Title: Isoleucine--tRNA ligase (ileS) in Francisella tularensis

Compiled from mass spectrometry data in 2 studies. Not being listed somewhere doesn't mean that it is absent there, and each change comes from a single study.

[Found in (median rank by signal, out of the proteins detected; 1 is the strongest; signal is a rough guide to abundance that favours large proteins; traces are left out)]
  cultured cells  #150 of 1300 (1 study)

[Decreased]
  lpxD1 null mutant vs wild type, both at 18 °C — membrane-enriched fraction of Francisella tularensis subsp. novicida U112 cultures — 1.9-fold (n=3)
  lpxD1 null mutant vs wild type, both at 25 °C — membrane-enriched fraction of Francisella tularensis subsp. novicida U112 cultures — 2.3-fold (n=3)